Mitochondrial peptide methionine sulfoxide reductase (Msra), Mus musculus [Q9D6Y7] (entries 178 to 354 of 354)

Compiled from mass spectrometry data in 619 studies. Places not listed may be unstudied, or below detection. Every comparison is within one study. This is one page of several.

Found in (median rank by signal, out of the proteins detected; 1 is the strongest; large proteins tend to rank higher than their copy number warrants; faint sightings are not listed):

- cancer-associated fibroblasts; rank 2400 of 5500 (1 study)
- skin; rank 2400 of 5500 (2 studies, 1500 to 3400)
- 1-cell embryo; rank 1600 of 2500 (1 study)
- oocytes and preimplantation embryos; rank 1700 of 2600 (1 study)
- corpus callosum; rank 2400 of 5100 (2 studies, 2400 to 2500)
- spermatocytes; rank 2800 of 7000 (1 study)
- cortex; rank 2200 of 4200 (3 studies, 1600 to 2700)
- posterior presomitic mesoderm; rank 2900 of 7400 (1 study)
- prefrontal cortex; rank 2700 of 6200 (3 studies, 2400 to 2700)
- neural stem cells; rank 2800 of 6500 (2 studies, 1500 to 4000)
- ventral tegmental area; rank 1900 of 3200 (1 study)
- cytotoxic T cells; rank 2800 of 6700 (4 studies, 1800 to 4000)
- cortical neurons; rank 2800 of 6500 (4 studies, 540 to 3400)
- hippocampus; rank 2400 of 5000 (27 studies, middle half 2200 to 2900)
- Ba/F3 cells; rank 2400 of 4900 (1 study)
- spinal cord stem cell cultures; rank 2400 of 4900 (1 study)
- astrocytes; rank 2900 of 6800 (2 studies, 2700 to 3100)
- liver sinusoidal endothelial cells; rank 2800 of 6500 (1 study)
- distal colon; rank 2700 of 6000 (1 study)
- BMA3.1A7 cells; rank 2600 of 5500 (1 study)
- morula; rank 2300 of 4300 (2 studies, 2100 to 2600)
- striatum; rank 2700 of 5700 (7 studies, 1400 to 4300)
- dentate gyrus; rank 2300 of 3800 (2 studies, 2000 to 2500)
- retinal progenitor cells; rank 2500 of 4700 (1 study)
- dorsal root ganglion; rank 3500 of 8800 (2 studies, 3400 to 3600)
- circle of Willis; rank 2400 of 4000 (1 study)
- glomerular endothelial cells; rank 2400 of 4000 (1 study)
- osteoclasts; rank 2300 of 3400 (1 study)
- BV-2 cells; rank 3300 of 7100 (2 studies, 3200 to 3300)
- spermatogonia; rank 3300 of 7300 (1 study)
- brain endothelial cells; rank 2900 of 5500 (3 studies, 2700 to 3400)
- E0771 cells; rank 3000 of 6000 (1 study)
- round spermatids; rank 3100 of 6100 (2 studies, 2900 to 3300)
- embryo; rank 2900 of 5400 (2 studies, 2400 to 3400)
- olfactory bulb; rank 2900 of 5200 (2 studies, 2100 to 3700)
- embryonic fibroblasts; rank 3300 of 6900 (12 studies, middle half 3000 to 4300)
- C2C12 cells; rank 3100 of 6100 (2 studies, 2200 to 4000)
- mixed forebrain culture; rank 2300 of 3300 (1 study)
- paw skin; rank 3300 of 6900 (2 studies, 2400 to 4200)
- frontal cortex; rank 3000 of 5400 (2 studies, 2300 to 3600)
- MutuDC cells; rank 3200 of 6400 (1 study)
- Th17 cells; rank 3100 of 6000 (1 study)
- hippocampal neurons; rank 3500 of 7300 (2 studies, 3100 to 3800)
- pancreatic epithelial cells; rank 3000 of 5400 (1 study)
- inhibitory forebrain neurons; rank 2500 of 3800 (1 study)
- head; rank 3200 of 5800 (1 study)
- Th2 cells; rank 3600 of 7200 (2 studies, 3500 to 3600)
- lung tumor; rank 3000 of 5000 (2 studies, 2500 to 3400)
- Hoxb8 progenitor cells; rank 2900 of 4800 (1 study)
- testis; rank 3500 of 6600 (6 studies, 1100 to 4400)
- C2C12 myotubes; rank 3100 of 5300 (2 studies, 1900 to 4400)
- blastocyst; rank 3100 of 5200 (2 studies, 2600 to 3600)
- NIH-3T3 cells; rank 3600 of 6800 (3 studies, 3600 to 3800)
- forebrain; rank 3800 of 7600 (1 study)
- immortalized macrophages; rank 3100 of 4900 (1 study)
- fibroblasts; rank 4200 of 7900 (1 study)
- primary neurons; rank 4500 of 9200 (1 study)
- embryonic stem cells; rank 4100 of 7200 (7 studies, 2300 to 4800)
- pericytes; rank 3500 of 5000 (1 study)
- embryo head; rank 4200 of 7400 (1 study)
- cortical astrocytes; rank 4000 of 6500 (1 study)
- primary myoblasts; rank 4000 of 6000 (1 study)
- J774A.1 cells; rank 4000 of 5900 (1 study)
- tenocytes; rank 4100 of 6200 (1 study)
- mammary xenograft tumor (Homo sapiens with Mus musculus); rank 4800 of 8100 (1 study)
- lung fibroblasts; rank 4500 of 7100 (1 study)
- lymph node T cells; rank 4700 of 7000 (1 study)
- ML-1 cells; rank 4700 of 7000 (1 study)

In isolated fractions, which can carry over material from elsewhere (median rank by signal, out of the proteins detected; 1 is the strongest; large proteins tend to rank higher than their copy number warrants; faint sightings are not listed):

- bone marrow neutrophils, neutrophil extracellular traps; rank 180 of 4600 (1 study)
- bone marrow neutrophils, neutrophil extracellular traps (Mus musculus with SFTS virus); rank 220 of 4200 (1 study)
- primary hepatocytes, culture medium; rank 190 of 2900 (1 study)
- liver, cytoplasm; rank 320 of 6600 (1 study)
- kidney, nuclear extract; rank 350 of 7200 (1 study)
- gonadal white adipocytes, culture medium; rank 450 of 6900 (1 study)
- kidney, mitochondria; rank 220 of 1600 (1 study)
- liver, membranes; rank 410 of 3500 (1 study)
- kidney, extracted fraction; rank 340 of 2300 (1 study)
- kidney tubular epithelial cells, mitochondria; rank 260 of 1400 (1 study)
- liver, post-nuclear supernatant; rank 450 of 3800 (1 study)
- bone marrow, cytoplasm; rank 640 of 7300 (1 study)
- liver, mitochondria; rank 380 of 2200 (5 studies, 310 to 620)
- liver, nuclear extract; rank 660 of 6500 (1 study)
- bone marrow, membranes; rank 810 of 8500 (1 study)
- liver, extracellular matrix; rank 520 of 2800 (1 study)
- primary hepatocytes, insoluble fraction; rank 490 of 2200 (1 study)
- brown adipose tissue, mitochondria; rank 660 of 2900 (2 studies, 390 to 930)
- heart left ventricle, soluble fraction; rank 790 of 3800 (1 study)
- lung, extracellular vesicles; rank 730 of 2600 (1 study)
- cortical neuron soma, soma; rank 1100 of 5800 (1 study)
- heart, membranes; rank 1000 of 4900 (1 study)
- brain microvessels, microvascular fragments; rank 1500 of 9100 (1 study)
- lung, nuclear extract; rank 2100 of 7400 (1 study)
- hippocampus, cytosol; rank 2200 of 7800 (1 study)
- cerebral cortex, cytosol; rank 2400 of 8200 (1 study)

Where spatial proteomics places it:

- mitochondrion; cortical neurons
- cytoplasm; liver

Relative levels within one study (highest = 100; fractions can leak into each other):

- left ventricle 100, right ventricle 81, left atrium 38, right atrium 36
- podocytes 100, mesangial cells 88, glomerular endothelial cells 42
- skeletal muscle 100, kidney 94, liver 78, heart 53, down to spleen 26
- kidney 100, liver 87, brain 16
- kidney 100, lung 20, spleen 9, thymus 8
- 4-cell embryo 100, MII oocytes 94, late 2-cell embryo 93, late 1-cell embryo 89, down to blastocyst 46
- cultured microglia 100, microglia 40, BV-2 cells 24
- kidney 100, liver 91, brain 19
- kidney 100, liver 69, heart 58, subcutaneous white adipose tissue 40, down to spleen 7
- dorsal spinal cord 100, sciatic nerve 75, dorsal root ganglion 41, paw skin 20
- fractions of neural stem cells: cytosol 100, whole 68, nucleus 42
- fractions of 4T1 cells: motile vesicles 100, blebbisomes 29, large extracellular vesicles 18, small extracellular vesicles 18, down to 2800 g pellet 12

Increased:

- mouse Ba/F3 cells expressing FLT3-ITD with the insertion in the juxtamembrane domain | quizartinib (24 h) vs untreated | 1.5× (n=4)
- mouse Ba/F3 cells expressing FLT3-ITD with the insertion in the tyrosine kinase domain | quizartinib (24 h) vs untreated | 1.6× (n=4)
- crude mitochondrial fraction from brown adipose tissue of adult mice | cold (6 °C) for 7 days vs thermoneutrality (30 °C) | 2.7× (n=3)
- brown adipose tissue of mice | 12 weeks high-fat diet vs chow diet, in wild type | 1.4× (n=4)
- mouse CCE embryonic stem cells | Lsd1 knockout vs wild type | 1.3× (n=4)
- mouse embryonic stem cell-derived gastruloids | 96 h vs 0 h | 1.9× (n=3)
- mouse embryonic stem cell-derived gastruloids | 120 h vs 0 h | 2.6× (n=3)
- neutrophils differentiated from mouse Hoxb8 cells for 4 days vs mouse Hoxb8 cell-derived progenitors, before differentiation | day 4 neutrophils vs day 0 progenitors, control cells | 10× (n=3)
- mini-gut organoids grown from mouse Lgr5+ intestinal stem cells in Matrigel | differentiated enterocyte-like state (Wnt inhibition with IWP-2) vs crypt-like state (Wnt stimulation with CHIR99021) | 4.5× (n=3)
- mini-gut organoids grown in Matrigel from mouse Lgr5+ intestinal stem cells | differentiated (Wnt inhibition, IWP-2) vs crypt-like (Wnt stimulation, CHIR99021) | 4.6× (n=3)
- kidney of C57BL/6J mice | 4 weeks vs 1 week of age | 3.9× (n=10)
- liver of C57BL/6J mice | 4 weeks vs 1 week of age | 2.5× (n=10)
- allograft tumors of mouse melanoma cells grown in C57BL/6 mice | Ndufs4 knockout vs non-targeting control | 1.6× (n=4)
- mouse MH22a hepatoma cells | tirapazamine-resistant subline (kept in 5 µM tirapazamine) vs parental line | 1.4× (n=3)
- purified monocytic myeloid-derived suppressor cells differentiated ex vivo from bone marrow of C57BL/6 mice vs ex vivo differentiated bone marrow-derived myeloid cells of C57BL/6 mice cultured in B16F0-MCSF conditioned medium | monocytic MDSC vs TAM | 8× (n=3)
- NIH3T3 mouse fibroblast stable clones expressing human Erk1 | Erk1 R84H vs wild-type Erk1, day 3 | 2.4× (n=3)
- sorted male germ cells from mouse testis | zygotene vs leptotene spermatocytes | 1.7× (n=3)
- subcutaneous white adipose tissue of male C57BL/6J mice | cold (5 °C) vs thermoneutral (30 °C), 3 weeks | 2× (n=5)

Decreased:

- secreted proteins in concentrated culture supernatant of mouse 9091 pancreatic cancer cells | trametinib plus nintedanib (3 days) vs untreated | 1.8× (n=3)
- aorta arch of adult male Ldlr-/- mice | high-fat diet vs normal chow diet | 1.6× (n=5)
- aorta of Ldlr-deficient mice | high-fat diet vs regular chow diet, 6 months | 1.7× (n=4)
- aortic arch of 10-week-old mice (formalin-fixed, paraffin-embedded) | LmnaG609G/G609G progeria (Mmp13+/+) vs wild type | 1.5× (n=5)
- primary B cells from mouse lymph nodes, activated in culture | LPS + IL-4 stimulation vs naive | 1.6× (n=3)
- B cells purified from lymph nodes of adult C57BL/6 mice | anti-IgM + anti-CD40 + IL-4 (40 h) vs naive | 1.7× (n=3)
- B cells purified from lymph nodes of adult C57BL/6 mice | anti-IgM + IL-4 (40 h) vs naive | 1.6× (n=3)
- blastocysts from C57BL/6J female x PWK/PhJ male mice, cultured in vitro from 8-cell embryos vs full-grown oocytes of C57BL/6J female mice | blastocyst vs full-grown oocyte | 6.5× (n=2)
- primary CD4+ T cells from mice transduced with an empty vector | CD3/CD28 activation for 48 h vs non-stimulated, empty vector | 1.5× (n=4)
- CD8+ T cells from wild-type mice | CD3/CD28 stimulation for 48 h vs not stimulated, Foxk1 knockout | 2× (n=4)
- EpCAM+ colonic epithelial cells sorted from distal colon of C57BL/6 mice | wild-type C. rodentium-attached cells (6 dpi) vs uninfected | 1.6× (n=3)
- EpCAM+ colonic epithelial cells sorted from distal colon of C57BL/6 mice | CRM12 C. rodentium-attached cells (6 dpi) vs uninfected | 1.4× (n=3)
- mouse embryonic fibroblasts and early iPSC colonies during reprogramming with Yamanaka factors | day 3 vs day 0 of reprogramming, wild-type | 1.6× (n=3)
- mouse embryonic fibroblasts and early iPSC colonies during reprogramming with Yamanaka factors | day 3 vs day 0 of reprogramming, CYLD-deficient | 1.5× (n=3)
- mouse E14Tg2a embryonic stem cells | 2iL to serum/LIF for 3 days vs 2iL | quantified only in 2iL ground state (n=3)
- mouse CCE embryonic stem cells | wild-type LSD1 rescue vs Lsd1 knockout | 1.3× (n=4)
- epididymal visceral white adipose tissue of mice | 8 weeks high-fat diet vs 8 weeks regular chow | 1.6× (n=5)
- intestinal epithelial cells isolated from the colon of mice | wild-type Citrobacter rodentium infection vs uninfected | 1.3× (n=2)
- kidney of adult mice | unilateral ureteral obstruction vs sham operation | 4.1× (n=5)
- leukemia stem cell-enriched GFP+Kit+ bone marrow cells from mice transplanted with LSK cells transduced with an oncogene | AML1-ETO-driven vs MLL-AF9-driven leukemia | 2.1× (n=4)
- mitochondria isolated from liver of adult C3H/HeJ mice | DEN-induced tumor vs nontumor tissue of DEN-treated mice | 1.5× (n=9)
- liver of mice fed a choline-deficient, L-amino acid-defined, high-fat diet | CGI-58 ASO vs control ASO, both on CDAHFD | 1.5× (n=6)
- liver of LAP-tTA/tetO-MYC mice | MYC-driven hepatocellular carcinoma (MYC on) vs normal liver (MYC off) | 2.1× (n=9)
- oocyte-like cells (mini-oocytes) induced in culture from mouse embryonic stem cells vs fully grown oocytes collected from ovaries of mice | 4F mini-oocytes (day 21) vs in vivo fully grown oocytes | 1.7× (n=3)
- naive CD4+ T cells purified from spleens of mice | 24 h activation with anti-CD3/CD28 vs resting, young mice | 1.9× (n=3)
- right ventricle of mice | Pkp2 conditional knockout vs control | 1.3× (n=5)
- superior mesenteric artery of 14-week-old mice | smooth muscle-specific LRP1 knockout vs wild type | 1.6× (n=4)
- in vitro polarised CD4+ T cells from spleen and lymph nodes of mice | HDAC1 knockout vs wild type, under classical Th2 polarisation | 1.4× (n=4)

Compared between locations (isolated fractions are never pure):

- extracellular vesicles from mouse 4T1 breast cancer cells | MoVes vs small EVs | 6.1× higher (n=3)
- extracellular vesicles from mouse 4T1 breast cancer cells | MoVes vs large EVs | 4.7× higher (n=3)
- Mus musculus | secretory progenitors and deep crypt secretory cells vs stem cells | 1.7× lower (n=3)
- Mus musculus | GFP-positive interneurons vs GFP-negative cells, both sham | 2.2× higher (n=6)
- Mus musculus | dorsal spinal cord vs dorsal root ganglia | 2.5× higher (n=6)
- Mus musculus | kidney vs brain | 6.1× higher (n=2)
- Mus musculus | kidney vs brain | 5.1× higher (n=2)
- Mus musculus nuclear extract | kidney vs liver, ZT4 | 2× higher (n=3)
- Mus musculus nuclear extract | kidney vs liver, ZT7 | 2.1× higher (n=3)
- heart tissue of mice | left atrium vs left ventricle | 2.6× lower (n=3)
- Mus musculus | Lgr5-high cells vs Lgr5-low cells | 1.7× lower (n=12)
- Mus musculus | liver vs brain | 5.3× higher (n=2)
- Mus musculus | liver vs brain | 4.7× higher (n=2)
- Mus musculus | lung vs kidney | 5.7× lower (n=3)
- Mus musculus membranes | lung vs liver | quantified only in Liver untreated (n=3)
- Mus musculus nuclear extract | lung vs liver, ZT7 | 1.7× lower (n=3)
- Mus musculus nuclear extract | lung vs liver, ZT10 | 6.2× lower (n=3)
- Mus musculus | mesangial cells vs endothelial cells | 2× higher (n=5)
- mouse neural stem cells | nucleus vs whole cell input | 1.6× lower (n=4)
- mouse neural stem cells | nucleus vs cytosol | 2.5× lower (n=4)
- Mus musculus | sorted mast cells vs total peritoneal exudate cells | 2.1× higher (n=6)
- Mus musculus | podocytes vs endothelial cells | 2.2× higher (n=5)
- heart tissue of mice | right atrium vs right ventricle | 2.3× lower (n=3)